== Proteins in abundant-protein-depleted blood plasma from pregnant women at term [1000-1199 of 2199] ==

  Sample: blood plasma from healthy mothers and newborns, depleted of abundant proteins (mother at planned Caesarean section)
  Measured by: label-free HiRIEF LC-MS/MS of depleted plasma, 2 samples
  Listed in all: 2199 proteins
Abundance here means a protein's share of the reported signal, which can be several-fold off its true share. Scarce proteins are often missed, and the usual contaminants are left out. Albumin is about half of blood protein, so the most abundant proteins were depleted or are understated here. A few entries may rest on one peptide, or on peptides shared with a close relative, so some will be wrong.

Involucrin (IVL): 36 ppm; CD99 molecule (CD99): 36 ppm; albumin (ALB): 36 ppm; Complement C1q tumor necrosis factor-related protein 3 (C1QTNF3): 36 ppm, seen in 1 of 2; Alpha-enolase (ENO1): 36 ppm; Low affinity immunoglobulin gamma Fc region receptor II-a (FCGR2A): 35 ppm; Sushi domain-containing protein 5 (SUSD5): 35 ppm; C-C motif chemokine 14 (CCL14): 35 ppm; Leukocyte immunoglobulin-like receptor subfamily A member 6 (LILRA6): 35 ppm, seen in 1 of 2; Zinc transporter ZIP10 (SLC39A10): 35 ppm, seen in 1 of 2; Kunitz-type protease inhibitor 1 (SPINT1): 35 ppm; protein phosphatase 1, regulatory subunit 12A (PPP1R12A): 35 ppm, seen in 1 of 2; Bleomycin hydrolase (BLMH): 35 ppm; septin 7 (SEPT7): 35 ppm, seen in 1 of 2; Probable non-functional immunoglobulinn kappa variable 1-37 (IGKV1-37): 35 ppm, seen in 1 of 2; Secretoglobin family 1D member 1 (SCGB1D1): 35 ppm, seen in 1 of 2; Lymphocyte cytosolic protein 2 (LCP2): 35 ppm, seen in 1 of 2; Acyl-CoA-binding protein (DBI): 35 ppm.
tropomyosin 1 (alpha) (TPM1): 35 ppm, seen in 1 of 2; Calcium-binding protein 39 (CAB39): 34 ppm, seen in 1 of 2; N-acylsphingosine amidohydrolase (acid ceramidase) 1 (ASAH1): 34 ppm; sorcin (SRI): 34 ppm; Annexin A1 (ANXA1): 34 ppm; Integrin alpha-5 (ITGA5): 34 ppm; ProSAAS (PCSK1N): 34 ppm, seen in 1 of 2; carboxylesterase 3 (CES3): 34 ppm, seen in 1 of 2; Programmed cell death 6-interacting protein (PDCD6IP): 34 ppm; Interleukin-1 receptor type 2 (IL1R2): 34 ppm; EH domain-containing protein 1 (EHD1): 33 ppm, seen in 1 of 2; Microtubule-associated protein RP/EB family member 1 (MAPRE1): 33 ppm; CCN family member 5 (CCN5): 33 ppm; Immunoglobulin heavy variable 1-46 (IGHV1-46): 33 ppm, seen in 1 of 2; Protein DDI1 homolog 2 (DDI2): 33 ppm; cAMP-dependent protein kinase type I-alpha regulatory subunit (PRKAR1A): 33 ppm; Ezrin (EZR): 33 ppm; Platelet endothelial cell adhesion molecule (PECAM1): 33 ppm.
Plasminogen-like protein B (PLGLB1): 33 ppm, seen in 1 of 2; Trem-like transcript 1 protein (TREML1): 32 ppm; UDP-GlcNAc:betaGal beta-1,3-N-acetylglucosaminyltransferase 7 (B3GNT7): 32 ppm; Low-density lipoprotein receptor (LDLR): 32 ppm; Plasma alpha-L-fucosidase (FUCA2): 32 ppm; Protein Niban 2 (NIBAN2): 32 ppm; thymidine phosphorylase (TYMP): 32 ppm; unc-13 homolog D (C. elegans) (UNC13D): 32 ppm, seen in 1 of 2; Immunoglobulin kappa variable 4-1 (IGKV4-1): 32 ppm, seen in 1 of 2; Tsukushi (TSKU): 32 ppm; destrin (actin depolymerizing factor) (DSTN): 31 ppm; TNF receptor-associated protein 1 (TRAP1): 31 ppm, seen in 1 of 2; Ganglioside GM2 activator (GM2A): 31 ppm; Cartilage intermediate layer protein 1 (CILP): 31 ppm; Immunoglobulin heavy variable 4-34 (IGHV4-34): 31 ppm, seen in 1 of 2; N-acetylgalactosamine-6-sulfatase (GALNS): 31 ppm; myelin expression factor 2 (MYEF2): 31 ppm, seen in 1 of 2; IgG receptor FcRn large subunit p51 (FCGRT): 31 ppm.
Neural cell adhesion molecule L1-like protein (CHL1): 31 ppm; Isocitrate dehydrogenase [NADP] cytoplasmic (IDH1): 31 ppm; T cell immunoreceptor with Ig and ITIM domains (TIGIT): 31 ppm, seen in 1 of 2; Large ribosomal subunit protein P2 (RPLP2): 31 ppm; Tubulin--tyrosine ligase-like protein 12 (TTLL12): 31 ppm, seen in 1 of 2; Spondin-1 (SPON1): 30 ppm; Tolloid-like protein 1 (TLL1): 30 ppm, seen in 1 of 2; thioredoxin domain containing 15 (TXNDC15): 30 ppm; Cadherin-17 (CDH17): 30 ppm; Trefoil factor 3 (TFF3): 30 ppm; Immunoglobulin heavy variable 3-21 (IGHV3-21): 30 ppm, seen in 1 of 2; Glutaredoxin-1 (GLRX): 30 ppm; Lithostathine-1-alpha (REG1A): 30 ppm; Complement C1q tumor necrosis factor-related protein 5 (C1QTNF5): 29 ppm, seen in 1 of 2; Protein NDRG1 (NDRG1): 29 ppm, seen in 1 of 2; immunoglobulin heavy variable 3/OR15-7 (pseudogene) (IGHV3OR15-7): 29 ppm, seen in 1 of 2; Coactosin-like protein (COTL1): 29 ppm; Uncharacterized protein (ENSP00000453089): 29 ppm, seen in 1 of 2.
Peroxiredoxin-1 (PRDX1): 29 ppm; Pregnancy-specific beta-1-glycoprotein 1 (PSG1): 29 ppm; Alpha-galactosidase A (GLA): 29 ppm; Cathepsin S (CTSS): 29 ppm, seen in 1 of 2; Desmin (DES): 29 ppm; Immunoglobulin heavy variable 3-43 (IGHV3-43): 29 ppm, seen in 1 of 2; Probable non-functional immunoglobulin heavy variable 3-35 (IGHV3-35): 29 ppm, seen in 1 of 2; cadherin 19, type 2 (CDH19): 29 ppm; Dynamin-1-like protein (DNM1L): 29 ppm, seen in 1 of 2; calpastatin (CAST): 29 ppm; Corticotropin-releasing factor-binding protein (CRHBP): 28 ppm; High affinity immunoglobulin alpha and immunoglobulin mu Fc receptor (FCAMR): 28 ppm, seen in 1 of 2; Protein phosphatase methylesterase 1 (PPME1): 28 ppm; Contactin-4 (CNTN4): 28 ppm; Protein LZIC (LZIC): 28 ppm, seen in 1 of 2; Leukocyte immunoglobulin-like receptor subfamily B member 5 (LILRB5): 28 ppm; Hypoxanthine-guanine phosphoribosyltransferase (HPRT1): 28 ppm; Cocaine esterase (CES2): 28 ppm.
Proteasome subunit beta type-2 (PSMB2): 28 ppm; proteasome (prosome, macropain) subunit, alpha type, 6 (PSMA6): 28 ppm; collagen, type III, alpha 1 (COL3A1): 28 ppm, seen in 1 of 2; CMP-N-acetylneuraminate-poly-alpha-2,8-sialyltransferase (ST8SIA4): 28 ppm, seen in 1 of 2; low density lipoprotein receptor-related protein 6 (LRP6): 28 ppm; polypyrimidine tract binding protein 1 (PTBP1): 27 ppm, seen in 1 of 2; A disintegrin and metalloproteinase with thrombospondin motifs 2 (ADAMTS2): 27 ppm, seen in 1 of 2; Cathepsin Z (CTSZ): 27 ppm; Microfibrillar-associated protein 2 (MFAP2): 27 ppm, seen in 1 of 2; Fumarylacetoacetase (FAH): 27 ppm; anterior gradient 3 (AGR3): 27 ppm; Tubulin alpha-4A chain (TUBA4A): 27 ppm, seen in 1 of 2; Proteasome subunit beta type-4 (PSMB4): 27 ppm; ectopic P-granules autophagy protein 5 homolog (C. elegans) (EPG5): 27 ppm, seen in 1 of 2; olfactomedin-like 3 (OLFML3): 27 ppm; Transport and Golgi organization protein 1 homolog (MIA3): 27 ppm; Collagen alpha-1(XVII) chain (COL17A1): 27 ppm; All-trans-retinol dehydrogenase [NAD(+)] ADH1B (ADH1B): 27 ppm.
Metastasis-suppressor KiSS-1 (KISS1): 27 ppm; Leukocyte immunoglobulin-like receptor subfamily A member 3 (LILRA3): 26 ppm; Inactive serine protease PAMR1 (PAMR1): 26 ppm, seen in 1 of 2; Myosin-7 (MYH7): 26 ppm; Interleukin-27 subunit beta (EBI3): 26 ppm; cell adhesion molecule L1-like (CHL1): 26 ppm; fetuin B (FETUB): 26 ppm; Indian hedgehog protein (IHH): 26 ppm, seen in 1 of 2; Leucine-rich repeat and immunoglobulin-like domain-containing nogo receptor-interacting protein 4 (LINGO4): 26 ppm, seen in 1 of 2; S100 calcium binding protein A6 (S100A6): 26 ppm, seen in 1 of 2; COP9 signalosome subunit 2 (COPS2): 26 ppm; GDNF family receptor alpha-2 (GFRA2): 26 ppm, seen in 1 of 2; Glutathione S-transferase P (GSTP1): 26 ppm; phosphoribosyl pyrophosphate synthetase-associated protein 1 (PRPSAP1): 25 ppm; Ephrin-B1 (EFNB1): 25 ppm; N-acetyl-D-glucosamine kinase (NAGK): 25 ppm, seen in 1 of 2; repulsive guidance molecule family member a (RGMA): 25 ppm, seen in 1 of 2; Delta-aminolevulinic acid dehydratase (ALAD): 24 ppm.
Cadherin-11 (CDH11): 24 ppm; Sphingomyelin phosphodiesterase (SMPD1): 24 ppm; RUN domain-containing protein 3A (RUNDC3A): 24 ppm, seen in 1 of 2; chemokine (C-C motif) ligand 21 (CCL21): 24 ppm; defensin, alpha 1 (DEFA1): 24 ppm; Hematopoietic prostaglandin D synthase (HPGDS): 24 ppm; Adhesion G-protein coupled receptor G2 (ADGRG2): 24 ppm; N(4)-(beta-N-acetylglucosaminyl)-L-asparaginase (AGA): 24 ppm; Seizure 6-like protein 2 (SEZ6L2): 24 ppm, seen in 1 of 2; Adenylate kinase isoenzyme 1 (AK1): 24 ppm; Fibulin-7 (FBLN7): 24 ppm; stanniocalcin 2 (STC2): 24 ppm, seen in 1 of 2; serine palmitoyltransferase, small subunit B (SPTSSB): 24 ppm, seen in 1 of 2; Hippocalcin-like protein 1 (HPCAL1): 24 ppm; T-complex protein 1 subunit delta (CCT4): 24 ppm; Immunoglobulin kappa variable 1-5 (IGKV1-5): 23 ppm, seen in 1 of 2; Nidogen-2 (NID2): 23 ppm; interleukin 1 receptor, type I (IL1R1): 23 ppm.
Tripeptidyl-peptidase 2 (TPP2): 23 ppm, seen in 1 of 2; Pulmonary surfactant-associated protein D (SFTPD): 23 ppm; haptoglobin (HP): 23 ppm, seen in 1 of 2; tropomyosin 4 (TPM4): 23 ppm; Limbic system-associated membrane protein (LSAMP): 23 ppm, seen in 1 of 2; Alpha-soluble NSF attachment protein (NAPA): 23 ppm; Leukemia inhibitory factor receptor (LIFR): 23 ppm; adaptor-related protein complex 3, delta 1 subunit (AP3D1): 23 ppm, seen in 1 of 2; Plexin-C1 (PLXNC1): 23 ppm, seen in 1 of 2; COP9 signalosome subunit 7A (COPS7A): 23 ppm; Collectin-12 (COLEC12): 23 ppm; BTB/POZ domain-containing protein KCTD12 (KCTD12): 23 ppm; Thyrotropin-releasing hormone-degrading ectoenzyme (TRHDE): 23 ppm, seen in 1 of 2; MANSC domain-containing protein 1 (MANSC1): 23 ppm; Protocadherin gamma-C3 (PCDHGC3): 23 ppm; ADAM metallopeptidase domain 7 (ADAM7): 23 ppm, seen in 1 of 2; IQ domain-containing protein N (IQCN): 23 ppm, seen in 1 of 2; Integrin beta-4 (ITGB4): 23 ppm, seen in 1 of 2.
G-prodeshotein coupled receptor 4 (GPR4): 23 ppm, seen in 1 of 2; Reticulon-4 receptor-like 2 (RTN4RL2): 22 ppm; ADAMTS-like 5 (ADAMTSL5): 22 ppm; Armadillo-like helical domain-containing protein 4 (ARMH4): 22 ppm, seen in 1 of 2; Farnesyl pyrophosphate synthase (FDPS): 22 ppm; Protein kinase C-binding protein NELL2 (NELL2): 22 ppm; Glycogen phosphorylase, brain form (PYGB): 22 ppm, seen in 1 of 2; Neurotensin/neuromedin N (NTS): 22 ppm; Gamma-enolase (ENO2): 22 ppm, seen in 1 of 2; Syncytin-2 (ERVFRD-1): 22 ppm, seen in 1 of 2; Filamin-C (FLNC): 22 ppm; Perforin-1 (PRF1): 22 ppm; ADAM DEC1 (ADAMDEC1): 22 ppm, seen in 1 of 2; Protein disulfide-isomerase A6 (PDIA6): 22 ppm; 14-3-3 protein zeta/delta (YWHAZ): 22 ppm; amyloid beta (A4) precursor-like protein 1 (APLP1): 22 ppm; SH3 domain-binding glutamic acid-rich-like protein 2 (SH3BGRL2): 22 ppm, seen in 1 of 2; Transmembrane protein 25 (TMEM25): 22 ppm, seen in 1 of 2.
FAT atypical cadherin 4 (FAT4): 21 ppm; protein-L-isoaspartate (D-aspartate) O-methyltransferase (PCMT1): 21 ppm, seen in 1 of 2; osteoclast associated, immunoglobulin-like receptor (OSCAR): 21 ppm; Polypeptide N-acetylgalactosaminyltransferase 2 (GALNT2): 21 ppm; Junction plakoglobin (JUP): 21 ppm; Semaphorin-4C (SEMA4C): 21 ppm; cathepsin S (CTSS): 21 ppm, seen in 1 of 2; Tubulin beta-4B chain (TUBB4B): 21 ppm; Thrombospondin-3 (THBS3): 21 ppm, seen in 1 of 2; inter-alpha-trypsin inhibitor heavy chain 1 (ITIH1): 21 ppm; Carboxypeptidase D (CPD): 21 ppm, seen in 1 of 2; Golgi resident protein GCP60 (ACBD3): 21 ppm, seen in 1 of 2; growth hormone receptor (GHR): 21 ppm; tyrosine hydroxylase (TH): 20 ppm, seen in 1 of 2; villin 1 (VIL1): 20 ppm, seen in 1 of 2; Mannosyl-oligosaccharide glucosidase (MOGS): 20 ppm; ENSP00000478571: 20 ppm; septin 4 (SEPT4): 20 ppm, seen in 1 of 2.
Trehalase (TREH): 20 ppm; pepsinogen 3, group I (pepsinogen A) (PGA3): 20 ppm, seen in 1 of 2.